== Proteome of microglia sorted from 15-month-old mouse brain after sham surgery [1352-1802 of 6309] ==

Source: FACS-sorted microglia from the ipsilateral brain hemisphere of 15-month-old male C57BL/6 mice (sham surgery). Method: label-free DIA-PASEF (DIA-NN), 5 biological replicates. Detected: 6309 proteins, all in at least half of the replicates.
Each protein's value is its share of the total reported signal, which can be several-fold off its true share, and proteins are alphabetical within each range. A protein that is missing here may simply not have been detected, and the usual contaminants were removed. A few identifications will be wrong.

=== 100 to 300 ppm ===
Alanine--tRNA ligase, cytoplasmic (Aars1) [Q8BGQ7]
Very long-chain specific acyl-CoA dehydrogenase, mitochondrial (Acadvl) [P50544]
Golgi resident protein GCP60 (Acbd3) [Q8BMP6]
ATP-citrate synthase (Acly) [Q91V92]
Cytoplasmic aconitate hydratase (Aco1) [P28271]
Acyl-coenzyme A thioesterase 2, mitochondrial (Acot2) [Q9QYR9]
Long-chain-fatty-acid--CoA ligase 4 (Acsl4) [Q9QUJ7]
Alpha-actinin-1 (Actn1) [Q7TPR4]
Acylphosphatase-1 (Acyp1) [P56376]
N(4)-(beta-N-acetylglucosaminyl)-L-asparaginase (Aga) [Q64191]
S-adenosylhomocysteine hydrolase-like protein 1 (Ahcyl1) [Q80SW1]
AHNAK nucleoprotein (Ahnak) [E9Q616]
GTP:AMP phosphotransferase AK3, mitochondrial (Ak3) [Q9WTP7]
Aldo-keto reductase family 1 member B7 (Akr1b7) [P21300]
Aldehyde dehydrogenase family 3 member A2 (Aldh3a2) [P47740]
Alpha-aminoadipic semialdehyde dehydrogenase (Aldh7a1) [Q9DBF1]
Polyunsaturated fatty acid 5-lipoxygenase (Alox5) [P48999]
AP-2 complex subunit alpha-2 (Ap2a2) [P17427]
Methylthioribulose-1-phosphate dehydratase (Apip) [Q9WVQ5]
MICOS complex subunit Mic26 (Apoo) [Q9DCZ4]
ADP-ribosylation factor 5 (Arf5) [P84084]
ADP-ribosylation factor 6 (Arf6) [P62331]
Rho GTPase-activating protein 1 (Arhgap1) [Q5FWK3]
Rho GTPase-activating protein 27 (Arhgap27) [A2AB59]
Rho guanine nucleotide exchange factor 12 (Arhgef12) [Q8R4H2]
Rho guanine nucleotide exchange factor 7 (Arhgef7) [Q9ES28]
ADP-ribosylation factor-like protein 3 (Arl3) [Q9WUL7]
ADP-ribosylation factor-like protein 8A (Arl8a) [Q8VEH3]
Arylsulfatase A (Arsa) [P50428]
Argininosuccinate lyase (Asl) [Q91YI0]
Plasma membrane calcium-transporting ATPase 1 (Atp2b1) [G5E829]
V-type proton ATPase 116 kDa subunit a 1 (Atp6v0a1) [Q9Z1G4]
V-type proton ATPase subunit H (Atp6v1h) [Q8BVE3]
Methylglutaconyl-CoA hydratase, mitochondrial (Auh) [Q9JLZ3]
BRISC and BRCA1-A complex member 1 (Babam1) [Q3UI43]
Pre-mRNA-splicing factor SPF27 (Bcas2) [Q9D287]
Bromodomain-containing protein 4 (Brd4) [Q9ESU6]
BRO1 domain-containing protein BROX (Brox) [Q8K2Q7]
BSD domain-containing protein 1 (Bsdc1) [Q80Y55]
Transcription factor BTF3 (Btf3) [Q64152]
eIF5-mimic protein 2 (Bzw1) [Q9CQC6]
Cell adhesion molecule 1 (Cadm1) [Q8R5M8]
Calpain small subunit 1 (Capns1) [O88456]
Caspase-8 (Casp8) [O89110]
Carbonyl reductase [NADPH] 3 (Cbr3) [Q8K354]
T-complex protein 1 subunit eta (Cct7) [P80313]
CD48 antigen (Cd48) [P18181]
CD9 antigen (Cd9) [P40240]
Cyclin-dependent kinase 13 (Cdk13) [Q69ZA1]
Centrosomal protein 43 (Cep43) [Q66JX5]
Centrin-2 (Cetn2) [Q9R1K9]
Chromosome alignment-maintaining phosphoprotein 1 (Champ1) [Q8K327]
Chromodomain-helicase-DNA-binding protein 4 (Chd4) [Q6PDQ2]
Calcium homeostasis endoplasmic reticulum protein (Cherp) [Q8CGZ0]
Chitinase-like protein 3 (Chil3) [O35744]
Rab proteins geranylgeranyltransferase component A 1 (Chm) [Q9QXG2]
Charged multivesicular body protein 3 (Chmp3) [Q9CQ10]
Chromatin target of PRMT1 protein (Chtop) [Q9CY57]
COX assembly mitochondrial protein homolog (Cmc1) [Q9CPZ8]
CB1 cannabinoid receptor-interacting protein 1 (Cnrip1) [Q5M8N0]
COMM domain-containing protein 1 (Commd1) [Q8K4M5]
COMM domain-containing protein 10 (Commd10) [Q8JZY2]
COMM domain-containing protein 4 (Commd4) [Q9CQ02]
COMM domain-containing protein 7 (Commd7) [Q8BG94]
COMM domain-containing protein 9 (Commd9) [Q8K2Q0]
COP9 signalosome complex subunit 2 (Cops2) [P61202]
COP9 signalosome complex subunit 3 (Cops3) [O88543]
COP9 signalosome complex subunit 6 (Cops6) [O88545]
Coronin-7 (Coro7) [Q9D2V7]
Carboxypeptidase E (Cpe) [Q00493]
Cleavage and polyadenylation specificity factor subunit 7 (Cpsf7) [Q8BTV2]
Peroxisomal carnitine O-octanoyltransferase (Crot) [Q9DC50]
C-terminal-binding protein 2 (Ctbp2) [P56546]
Spliceosome-associated protein CWC15 homolog (Cwc15) [Q9JHS9]
Fractalkine (Cx3cl1) [O35188]
Cytochrome c1, heme protein, mitochondrial (Cyc1) [Q9D0M3]
Leydig cell tumor 10 kDa protein homolog (D8Ertd738e) [Q8R1F0]
Dynactin subunit 1 (Dctn1) [O08788]
Dynactin subunit 3 (Dctn3) [Q9Z0Y1]
L-xylulose reductase (Dcxr) [Q91X52]
Putative hydrolase DDAH2 (Ddah2) [Q99LD8]
Protein DDI1 homolog 2 (Ddi2) [A2ADY9]
Nucleolar RNA helicase 2 (Ddx21) [Q9JIK5]
Probable ATP-dependent RNA helicase DDX23 (Ddx23) [D3Z0M9]
ATP-dependent RNA helicase DDX42 (Ddx42) [Q810A7]
DENN domain-containing protein 10 (Dennd10) [Q9D8N2]
Density-regulated protein (Denr) [Q9CQJ6]
Trans-1,2-dihydrobenzene-1,2-diol dehydrogenase (Dhdh) [Q9DBB8]
Dehydrogenase/reductase SDR family member 1 (Dhrs1) [Q99L04]
Dehydrogenase/reductase SDR family member 7 (Dhrs7) [Q9CXR1]
Disks large-associated protein 4 (Dlgap4) [B1AZP2]
DnaJ homolog subfamily B member 1 (Dnajb1) [Q9QYJ3]
DnaJ homolog subfamily C member 3 (Dnajc3) [Q91YW3]
DnaJ homolog subfamily C member 9 (Dnajc9) [Q91WN1]
Deoxyribonuclease-2-alpha (Dnase2) [P56542]
Dedicator of cytokinesis protein 11 (Dock11) [A2AF47]
Zinc finger protein ubi-d4 (Dpf2) [Q61103]
Dipeptidyl peptidase 3 (Dpp3) [Q99KK7]
Dipeptidyl peptidase 2 (Dpp7) [Q9ET22]
Cytoplasmic dynein 1 light intermediate chain 1 (Dync1li1) [Q8R1Q8]
Endothelial cell-specific chemotaxis regulator (Ecscr) [Q3TZW0]
Endothelial differentiation-related factor 1 (Edf1) [Q9JMG1]
Early endosome antigen 1 (Eea1) [Q8BL66]
Eukaryotic translation initiation factor 2 subunit 1 (Eif2s1) [Q6ZWX6]
Eukaryotic translation initiation factor 2 subunit 2 (Eif2s2) [Q99L45]
Eukaryotic translation initiation factor 3 subunit K (Eif3k) [Q9DBZ5]
Gamma-enolase (Eno2) [P17183]
Beta-enolase (Eno3) [P21550]
Epidermal growth factor receptor substrate 15 (Eps15) [P42567]
Endoplasmic reticulum aminopeptidase 1 (Erap1) [Q9EQH2]
Extended synaptotagmin-1 (Esyt1) [Q3U7R1]
Persulfide dioxygenase ETHE1, mitochondrial (Ethe1) [Q9DCM0]
Exosome complex component RRP4 (Exosc2) [Q8VBV3]
Exosome complex component RRP46 (Exosc5) [Q9CRA8]
Junctional adhesion molecule A (F11r) [O88792]
Protein FAM3C (Fam3c) [Q91VU0]
FK506-binding protein 15 (Fkbp15) [Q6P9Q6]
Peptidyl-prolyl cis-trans isomerase FKBP5 (Fkbp5) [Q64378]
Formin-like protein 1 (Fmnl1) [Q9JL26]
Ras GTPase-activating protein-binding protein 2 (G3bp2) [P97379]
GA-binding protein alpha chain (Gabpa) [Q00422]
Transcriptional repressor p66-beta (Gatad2b) [Q8VHR5]
Guanylate-binding protein 9 (Gbp9) [Q8BTS3]
Glial fibrillary acidic protein (Gfap) [P03995]
ARF GTPase-activating protein GIT2 (Git2) [Q9JLQ2]
Glutaredoxin-3 (Glrx3) [Q9CQM9]
Glutaredoxin-related protein 5, mitochondrial (Glrx5) [Q80Y14]
GMP reductase 1 (Gmpr) [Q9DCZ1]
GMP reductase 2 (Gmpr2) [Q99L27]
Golgin subfamily A member 2 (Golga2) [Q921M4]
Golgi reassembly-stacking protein 2 (Gorasp2) [Q99JX3]
Glycerol-3-phosphate dehydrogenase [NAD(+)], cytoplasmic (Gpd1) [P13707]
Gasdermin-D (Gsdmd) [Q9D8T2]
Eukaryotic peptide chain release factor GTP-binding subunit ERF3A (Gspt1) [Q8R050]
Glutathione S-transferase kappa 1 (Gstk1) [Q9DCM2]
General transcription factor IIF subunit 2 (Gtf2f2) [Q8R0A0]
Histone H1.1 (H1-1) [P43275]
Histone H2A type 2-B (H2ac21) [Q64522]
Hemoglobin subunit alpha (Hba) [P01942]
Tyrosine-protein kinase HCK (Hck) [P08103]
Heme-binding protein 1 (Hebp1) [Q9R257]
Adenosine 5'-monophosphoramidase HINT2 (Hint2) [Q9D0S9]
Heat shock 70 kDa protein 13 (Hspa13) [Q8BM72]
Interferon-induced 35 kDa protein homolog (Ifi35) [Q9D8C4]
Integrin-linked kinase-associated serine/threonine phosphatase 2C (Ilkap) [Q8R0F6]
SOSS complex subunit C (Inip) [Q3TXT3]
Probable E3 ubiquitin-protein ligase IRF2BPL (Irf2bpl) [Q8K3X4]
Iron-sulfur cluster assembly 2 homolog, mitochondrial (Isca2) [Q9DCB8]
Iron-sulfur cluster assembly enzyme ISCU (Iscu) [Q9D7P6]
Pre-mRNA-splicing factor ISY1 homolog (Isy1) [Q69ZQ2]
Inositol-3-phosphate synthase 1 (Isyna1) [Q9JHU9]
Jupiter microtubule associated homolog 2 (Jpt2) [Q6PGH2]
Alpha-ketoglutarate dehydrogenase component 4 (Kgd4) [Q9CQX8]
Endoribonuclease LACTB2 (Lactb2) [Q99KR3]
Ragulator complex protein LAMTOR5 (Lamtor5) [Q9D1L9]
Lymphocyte cytosolic protein 2 (Lcp2) [Q60787]
Legumain (Lgmn) [O89017]
Protein lin-52 homolog (Lin52) [Q8CD94]
Protein lin-7 homolog C (Lin7c) [O88952]
Prolow-density lipoprotein receptor-related protein 1 (Lrp1) [Q91ZX7]
Protein LSM12 (Lsm12) [Q9D0R8]
U6 snRNA-associated Sm-like protein LSm4 (Lsm4) [Q9QXA5]
ADP-ribose glycohydrolase MACROD1 (Macrod1) [Q922B1]
Transcription factor Maf (Maf) [P54843]
Transcription factor MafB (Mafb) [P54841]
Alpha-mannosidase 2C1 (Man2c1) [Q91W89]
Amine oxidase [flavin-containing] A (Maoa) [Q64133]
Amine oxidase [flavin-containing] B (Maob) [Q8BW75]
Magnesium-dependent phosphatase 1 (Mdp1) [Q9D967]
Myocyte-specific enhancer factor 2A (Mef2a) [Q60929]
Mitochondrial fission factor (Mff) [Q6PCP5]
Melanoma inhibitory activity protein 2 (Mia2) [Q91ZV0]
Methylmalonyl-CoA mutase, mitochondrial (Mmut) [P16332]
Mitochondrial transcription rescue factor 1 (Mtres1) [Q9CQF4]
Exosome RNA helicase MTR4 (Mtrex) [Q9CZU3]
Metaxin-2 (Mtx2) [O88441]
Myosin-11 (Myh11) [O08638]
N-acetyl-D-glucosamine kinase (Nagk) [Q9QZ08]
ATP-dependent (S)-NAD(P)H-hydrate dehydratase (Naxd) [Q9CZ42]
Nuclear cap-binding protein subunit 1 (Ncbp1) [Q3UYV9]
Neutrophil cytosol factor 4 (Ncf4) [P97369]
Nuclear receptor coactivator 6 (Ncoa6) [Q9JL19]
Nicastrin (Ncstn) [P57716]
NADH dehydrogenase [ubiquinone] 1 alpha subcomplex subunit 11 (Ndufa11) [Q9D8B4]
NADH dehydrogenase [ubiquinone] 1 alpha subcomplex subunit 6 (Ndufa6) [Q9CQZ5]
NADH dehydrogenase [ubiquinone] 1 alpha subcomplex subunit 8 (Ndufa8) [Q9DCJ5]
NADH dehydrogenase [ubiquinone] 1 beta subcomplex subunit 7 (Ndufb7) [Q9CR61]
Neurofilament medium polypeptide (Nefm) [P08553]
Serine/threonine-protein kinase Nek7 (Nek7) [Q9ES74]
Neudesin (Nenf) [Q9CQ45]
NFU1 iron-sulfur cluster scaffold homolog, mitochondrial (Nfu1) [Q9QZ23]
Nuclear transcription factor Y subunit gamma (Nfyc) [P70353]
BOS complex subunit NOMO1 (Nomo1) [Q6GQT9]
Nucleolar protein 58 (Nop58) [Q6DFW4]
Glucocorticoid receptor (Nr3c1) [P06537]
Nucleobindin-2 (Nucb2) [P81117]
Nuclear ubiquitous casein and cyclin-dependent kinase substrate 1 (Nucks1) [Q80XU3]
ADP-sugar pyrophosphatase (Nudt5) [Q9JKX6]
Nucleoporin NUP35 (Nup35) [Q8R4R6]
Nuclear pore complex protein Nup54 (Nup54) [Q8BTS4]
Nuclear pore complex protein Nup98-Nup96 (Nup98) [Q6PFD9]
OCIA domain-containing protein 1 (Ociad1) [Q9CRD0]
Obg-like ATPase 1 (Ola1) [Q9CZ30]
Serine/threonine-protein kinase OSR1 (Oxsr1) [Q6P9R2]
Platelet-activating factor acetylhydrolase IB subunit beta (Pafah1b1) [P63005]
Programmed cell death protein 10 (Pdcd10) [Q8VE70]
cGMP-inhibited 3',5'-cyclic phosphodiesterase 3B (Pde3b) [Q61409]
Pyruvate dehydrogenase protein X component, mitochondrial (Pdhx) [Q8BKZ9]
[Pyruvate dehydrogenase (acetyl-transferring)] kinase isozyme 1, mitochondrial (Pdk1) [Q8BFP9]
PDZ and LIM domain protein 4 (Pdlim4) [P70271]
Xaa-Pro dipeptidase (Pepd) [Q11136]
Phosphorylase b kinase regulatory subunit alpha, liver isoform (Phka2) [Q8BWJ3]
GPI-anchor transamidase component PIGS (Pigs) [Q6PD26]
Phosphatidylinositol 3-kinase regulatory subunit alpha (Pik3r1) [P26450]
Peptidyl-prolyl cis-trans isomerase NIMA-interacting 1 (Pin1) [Q9QUR7]
Phosphatidylinositol transfer protein beta isoform (Pitpnb) [P53811]
Putative phospholipase B-like 2 (Plbd2) [Q3TCN2]
1-phosphatidylinositol 4,5-bisphosphate phosphodiesterase beta-3 (Plcb3) [P51432]
Plasminogen receptor (KT) (Plgrkt) [Q9D3P8]
Bifunctional polynucleotide phosphatase/kinase (Pnkp) [Q9JLV6]
Pinin (Pnn) [O35691]
DNA polymerase epsilon subunit 3 (Pole3) [Q9JKP7]
DNA-directed RNA polymerases I, II, and III subunit RPABC3 (Polr2h) [Q923G2]
DNA-directed RNA polymerases I, II, and III subunit RPABC5 (Polr2l) [P62876]
POU domain, class 2, transcription factor 2 (Pou2f2) [Q00196]
Peptidyl-prolyl cis-trans isomerase-like 1 (Ppil1) [Q9D0W5]
Serine/threonine-protein phosphatase 5 (Ppp5c) [Q60676]
cAMP-dependent protein kinase type II-alpha regulatory subunit (Prkar2a) [P12367]
Protein kinase C delta type (Prkcd) [P28867]
U4/U6 small nuclear ribonucleoprotein Prp31 (Prpf31) [Q8CCF0]
Protein PRRC2C (Prrc2c) [Q3TLH4]
PC4 and SFRS1-interacting protein (Psip1) [Q99JF8]
26S proteasome regulatory subunit 6A (Psmc3) [O88685]
26S proteasome regulatory subunit 6B (Psmc4) [P54775]
26S proteasome non-ATPase regulatory subunit 6 (Psmd6) [Q99JI4]
26S proteasome non-ATPase regulatory subunit 7 (Psmd7) [P26516]
Prostaglandin reductase 2 (Ptgr2) [Q8VDQ1]
Splicing factor C9orf78 homolog (Q3TQI7)
UPF0461 protein C5orf24 homolog (Q80X32)
Ras-related protein Rab-10 (Rab10) [P61027]
Ras-related protein Rab-32 (Rab32) [Q9CZE3]
Ras-related protein Rab-6B (Rab6b) [P61294]
Ras-related protein Rab-9A (Rab9a) [Q9R0M6]
Rab-like protein 6 (Rabl6) [Q5U3K5]
Double-strand-break repair protein rad21 homolog (Rad21) [Q61550]
Ras-related protein Rap-1A (Rap1a) [P62835]
Ras association domain-containing protein 2 (Rassf2) [Q8BMS9]
RNA-binding protein 10 (Rbm10) [Q99KG3]
Radixin (Rdx) [P26043]
Transcription factor p65 (Rela) [Q04207]
Oligoribonuclease, mitochondrial (Rexo2) [Q9D8S4]
Aminopeptidase B (Rnpep) [Q8VCT3]
Large ribosomal subunit protein uL1 (Rpl10a) [P53026]
Large ribosomal subunit protein uL13 (Rpl13a) [P19253]
Large ribosomal subunit protein eL19 (Rpl19) [P84099]
Large ribosomal subunit protein uL14 (Rpl23) [P62830]
Large ribosomal subunit protein uL3 (Rpl3) [P27659]
Large ribosomal subunit protein eL30 (Rpl30) [P62889]
Large ribosomal subunit protein eL34 (Rpl34) [Q9D1R9]
Small ribosomal subunit protein uS14 (Rps29) [P62274]
Small ribosomal subunit protein uS7 (Rps5) [P97461]
Ribosomal protein S6 kinase alpha-5 (Rps6ka5) [Q8C050]
RWD domain-containing protein 1 (Rwdd1) [Q9CQK7]
Protein S100-A11 (S100a11) [P50543]
U4/U6.U5 tri-snRNP-associated protein 1 (Sart1) [Q9Z315]
Spliceosome associated factor 3, U4/U6 recycling protein (Sart3) [Q9JLI8]
SR-related CTD-associated factor 11 (Scaf11) [E9PZM7]
Vesicle-trafficking protein SEC22b (Sec22b) [O08547]
Thioredoxin reductase-like selenoprotein T (Selenot) [P62342]
Septin-11 (Septin11) [Q8C1B7]
Neuronal-specific septin-3 (Septin3) [Q9Z1S5]
Sideroflexin-1 (Sfxn1) [Q99JR1]
Heparan N-sulfatase (Sgsh) [Q9EQ08]
Small glutamine-rich tetratricopeptide repeat-containing protein alpha (Sgta) [Q8BJU0]
SH3 domain-binding protein 1 (Sh3bp1) [P55194]
Src kinase-associated phosphoprotein 2 (Skap2) [Q3UND0]
Mitochondrial glutamate carrier 1 (Slc25a22) [Q9D6M3]
SWI/SNF-related matrix-associated actin-dependent regulator of chromatin subfamily A member 2 (Smarca2) [Q6DIC0]
SWI/SNF-related matrix-associated actin-dependent regulator of chromatin subfamily B member 1 (Smarcb1) [Q9Z0H3]
WD40 repeat-containing protein SMU1 (Smu1) [Q3UKJ7]
Alpha-synuclein (Snca) [O55042]
U5 small nuclear ribonucleoprotein 40 kDa protein (Snrnp40) [Q6PE01]
Small nuclear ribonucleoprotein Sm D1 (Snrpd1) [P62315]
Sortilin (Sort1) [Q6PHU5]
Ankyrin repeat domain-containing protein SOWAHC (Sowahc) [Q8C0J6]
Sperm-associated antigen 7 (Spag7) [Q7TNE3]
Cytospin-B (Specc1) [Q5SXY1]
Serine/arginine-rich splicing factor 4 (Srsf4) [Q8VE97]
Cohesin subunit SA-2 (Stag2) [O35638]
STING ER exit protein (Steep1) [Q8VDP2]
Serine-threonine kinase receptor-associated protein (Strap) [Q9Z1Z2]
Syntaxin-1B (Stx1b) [P61264]
Protein SGT1 homolog (Sugt1) [Q9CX34]
Switch-associated protein 70 (Swap70) [Q6A028]
Synaptophysin-like protein 1 (Sypl1) [O09117]
Transforming acidic coiled-coil-containing protein 1 (Tacc1) [Q6Y685]
Tubulin-specific chaperone A (Tbca) [P48428]
Transcription elongation regulator 1 (Tcerg1) [Q8CGF7]
THO complex subunit 6 homolog (Thoc6) [Q5U4D9]
Mitochondrial import inner membrane translocase subunit TIM50 (Timm50) [Q9D880]
TIP41-like protein (Tiprl) [Q8BH58]
Tight junction protein 1 (Tjp1) [P39447]
Transmembrane 9 superfamily member 3 (Tm9sf3) [Q9ET30]
Transmembrane emp24 domain-containing protein 2 (Tmed2) [Q9R0Q3]
Transmembrane emp24 domain-containing protein 5 (Tmed5) [Q9CXE7]
Transmembrane protein 43 (Tmem43) [Q9DBS1]
Methyltransferase like 7A1 (Tmt1a) [Q8C6B0]
TP53-binding protein 1 (Tp53bp1) [P70399]
Tropomyosin alpha-4 chain (Tpm4) [Q6IRU2]
Trafficking protein particle complex subunit 9 (Trappc9) [Q3U0M1]
E3 ubiquitin-protein ligase TRIM47 (Trim47) [Q8C0E3]
Translin (Tsn) [Q62348]
Thiosulfate sulfurtransferase (Tst) [P52196]
Tubulin alpha-1A chain (Tuba1a) [P68369]
Tubulin beta-6 chain (Tubb6) [Q922F4]
Thioredoxin domain-containing protein 5 (Txndc5) [Q91W90]
Thioredoxin-like protein 4A (Txnl4a) [P83877]
Ubiquitin-conjugating enzyme E2 K (Ube2k) [P61087]
NEDD8-conjugating enzyme Ubc12 (Ube2m) [P61082]
Ubiquitin-conjugating enzyme E2 variant 1 (Ube2v1) [Q9CZY3]
Nucleolar transcription factor 1 (Ubtf) [P25976]
Ubiquitin carboxyl-terminal hydrolase isozyme L3 (Uchl3) [Q9JKB1]
Ubiquitin recognition factor in ER-associated degradation protein 1 (Ufd1) [P70362]
UDP-glucuronosyltransferase 1A7 (Ugt1a7) [Q6ZQM8]
Regulator of nonsense transcripts 1 (Upf1) [Q9EPU0]
Upstream stimulatory factor 1 (Usf1) [Q61069]
Ubiquitin carboxyl-terminal hydrolase 24 (Usp24) [B1AY13]
Vasodilator-stimulated phosphoprotein (Vasp) [P70460]
Vacuolar protein sorting-associated protein 11 homolog (Vps11) [Q91W86]
Vacuolar protein sorting-associated protein VTA1 homolog (Vta1) [Q9CR26]
WW domain-binding protein 11 (Wbp11) [Q923D5]
5'-3' exoribonuclease 2 (Xrn2) [Q9DBR1]
Y-box-binding protein 1 (Ybx1) [P62960]
YTH domain-containing family protein 2 (Ythdf2) [Q91YT7]
Zinc finger CCCH domain-containing protein 14 (Zc3h14) [Q8BJ05]
Zinc finger E-box-binding homeobox 2 (Zeb2) [Q9R0G7]
Abscission/NoCut checkpoint regulator (Zfyve19) [Q9DAZ9]
DBIRD complex subunit ZNF326 (Znf326) [O88291]
Zinc finger protein 385A (Znf385a) [Q8VD12]

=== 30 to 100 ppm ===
Beta-centractin (Actr1b) [Q8R5C5]
Annexin A1 (Anxa1) [P10107]
AP-2 complex subunit sigma (Ap2s1) [P62743]
Arginase-1 (Arg1) [Q61176]
AT-rich interactive domain-containing protein 1A (Arid1a) [A2BH40]
Ataxin-10 (Atxn10) [P28658]
BH3-interacting domain death agonist (Bid) [P70444]
BLOC-1-related complex subunit 5 (Borcs5) [Q9D920]
Caspase-1 (Casp1) [P29452]
E3 ubiquitin-protein ligase CBL (Cbl) [P22682]
Coiled-coil domain-containing protein 12 (Ccdc12) [Q8R344]
CLIP-associating protein 2 (Clasp2) [Q8BRT1]
CAP-Gly domain-containing linker protein 1 (Clip1) [Q922J3]
Coatomer subunit beta' (Copb2) [O55029]
Coatomer subunit gamma-2 (Copg2) [Q9QXK3]
COP9 signalosome complex subunit 5 (Cops5) [O35864]
COP9 signalosome complex subunit 7a (Cops7a) [Q9CZ04]
Carboxypeptidase A4 (Cpa4) [Q6P8K8]
Cleavage and polyadenylation specificity factor subunit 2 (Cpsf2) [O35218]
Carnitine O-acetyltransferase (Crat) [P47934]
Beta-catenin-like protein 1 (Ctnnbl1) [Q9CWL8]
Cytochrome b-245 chaperone 1 (Cybc1) [Q3TYS2]
N(G),N(G)-dimethylarginine dimethylaminohydrolase 1 (Ddah1) [Q9CWS0]
DnaJ homolog subfamily C member 7 (Dnajc7) [Q9QYI3]
Dedicator of cytokinesis protein 7 (Dock7) [Q8R1A4]
D-aminoacyl-tRNA deacylase 1 (Dtd1) [Q9DD18]
3-beta-hydroxysteroid-Delta(8),Delta(7)-isomerase (Ebp) [P70245]
ER membrane protein complex subunit 2 (Emc2) [Q9CRD2]
Endonuclease domain-containing 1 protein (Endod1) [Q8C522]
Endoplasmic reticulum-Golgi intermediate compartment protein 1 (Ergic1) [Q9DC16]
Exosome complex component RRP43 (Exosc8) [Q9D753]
Fc receptor like 2 (Fcrl2) [Q9EQY5]
Bis(5'-adenosyl)-triphosphatase (Fhit) [O89106]
Filamin-B (Flnb) [Q80X90]
ADP-ribosylation factor-binding protein GGA1 (Gga1) [Q8R0H9]
COP9 signalosome complex subunit 1 (Gps1) [Q99LD4]
Beta-glucuronidase (Gusb) [P12265]
Histidine--tRNA ligase, mitochondrial (Hars2) [Q99KK9]
Isocitrate dehydrogenase [NAD] subunit gamma 1, mitochondrial (Idh3g) [P70404]
Scaffold protein ILK (Ilk) [O55222]
Interferon regulatory factor 2-binding protein 2 (Irf2bp2) [E9Q1P8]
Interferon regulatory factor 8 (Irf8) [P23611]
IST1 homolog (Ist1) [Q9CX00]
Kinesin-like protein KIF13A (Kif13a) [Q9EQW7]
Kinesin light chain 1 (Klc1) [O88447]
Importin subunit alpha-7 (Kpna6) [O35345]
Mitochondrial proton/calcium exchanger protein (Letm1) [Q9Z2I0]
Galectin-3 (Lgals3) [P16110]
Leucine-rich PPR motif-containing protein, mitochondrial (Lrpprc) [Q6PB66]
Transcription factor MafG (Mafg) [O54790]
Epididymis-specific alpha-mannosidase (Man2b2) [O54782]
MAP kinase-activated protein kinase 2 (Mapkapk2) [P49138]
Myelin-oligodendrocyte glycoprotein (Mog) [Q61885]
Mortality factor 4-like protein 1 (Morf4l1) [P60762]
Mannose-6-phosphate isomerase (Mpi) [Q924M7]
55 kDa erythrocyte membrane protein (Mpp1) [P70290]
Methionine-R-sulfoxide reductase B2, mitochondrial (Msrb2) [Q78J03]
Nuclear cap-binding protein subunit 2 (Ncbp2) [Q9CQ49]
Negative elongation factor B (Nelfb) [Q8C4Y3]
Na(+)/H(+) exchange regulatory cofactor NHE-RF1 (Nherf1) [P70441]
Protein NipSnap homolog 3B (Nipsnap3b) [Q9CQE1]
N-myc-interactor (Nmi) [O35309]
Puromycin-sensitive aminopeptidase (Npepps) [Q11011]
Dynamin-like GTPase OPA1, mitochondrial (Opa1) [P58281]
RNA polymerase II-associated factor 1 homolog (Paf1) [Q8K2T8]
PHD finger protein 3 (Phf3) [B2RQG2]
Cytosolic phospholipase A2 (Pla2g4a) [P47713]
1-phosphatidylinositol 4,5-bisphosphate phosphodiesterase gamma-2 (Plcg2) [Q8CIH5]
DNA-directed RNA polymerase II subunit RPB4 (Polr2d) [Q9D7M8]
NADPH--cytochrome P450 reductase (Por) [P37040]
Neurabin-2 (Ppp1r9b) [Q6R891]
Prolyl-tRNA synthetase associated domain-containing protein 1 (Prorsd1) [Q9D820]
Phosphoribosyl pyrophosphate synthase-associated protein 2 (Prpsap2) [Q8R574]
26S proteasome non-ATPase regulatory subunit 3 (Psmd3) [P14685]
Receptor-type tyrosine-protein phosphatase mu (Ptprm) [P28828]
Large ribosomal subunit protein uL2 (Rpl8) [P62918]
Ribonuclease P protein subunit p30 (Rpp30) [O88796]
Ras-related GTP-binding protein A (Rraga) [Q80X95]
Phosphatidylinositol-3-phosphatase SAC1 (Sacm1l) [Q9EP69]
Sorting and assembly machinery component 50 homolog (Samm50) [Q8BGH2]
SAM and SH3 domain-containing protein 3 (Sash3) [Q8K352]
SR-related and CTD-associated factor 8 (Scaf8) [Q6DID3]
Secretory carrier-associated membrane protein 3 (Scamp3) [O35609]
Succinate dehydrogenase [ubiquinone] cytochrome b small subunit, mitochondrial (Sdhd) [Q9CXV1]
Splicing factor 3B subunit 5 (Sf3b5) [Q923D4]
Serine hydroxymethyltransferase, mitochondrial (Shmt2) [Q9CZN7]
Paired amphipathic helix protein Sin3a (Sin3a) [Q60520]
Solute carrier family 12 member 9 (Slc12a9) [Q99MR3]
Solute carrier family 15 member 4 (Slc15a4) [Q91W98]
Equilibrative nucleoside transporter 3 (Slc29a3) [Q99P65]
Slc35a4 [A0A087WQH8]
SWI/SNF-related matrix-associated actin-dependent regulator of chromatin subfamily D member 2 (Smarcd2) [Q99JR8]
Beta-synuclein (Sncb) [Q91ZZ3]
Sorting nexin-27 (Snx27) [Q3UHD6]
Sorting nexin-6 (Snx6) [Q6P8X1]
Single-stranded DNA-binding protein 2 (Ssbp2) [Q9CYZ8]
Serine/threonine-protein kinase 24 (Stk24) [Q99KH8]
Syntaxin-4 (Stx4) [P70452]
Transcription elongation factor SPT5 (Supt5h) [O55201]
Synaptophysin (Syp) [Q62277]
Toll-interacting protein (Tollip) [Q9QZ06]
Mitochondrial import receptor subunit TOM40 homolog (Tomm40) [Q9QYA2]
Translin-associated protein X (Tsnax) [Q9QZE7]
Tubulin beta-3 chain (Tubb3) [Q9ERD7]
Ubiquilin-4 (Ubqln4) [Q99NB8]
Ubiquitin carboxyl-terminal hydrolase isozyme L5 (Uchl5) [Q9WUP7]
Ubiquitin carboxyl-terminal hydrolase 7 (Usp7) [Q6A4J8]
WASH complex subunit 2 (Washc2) [Q6PGL7]
WD repeat-containing protein 5 (Wdr5) [P61965]
Tyrosine--tRNA ligase, cytoplasmic (Yars1) [Q91WQ3]
YTH domain-containing family protein 3 (Ythdf3) [Q8BYK6]
Zinc finger protein 638 (Zfp638) [A0A0N4SV80]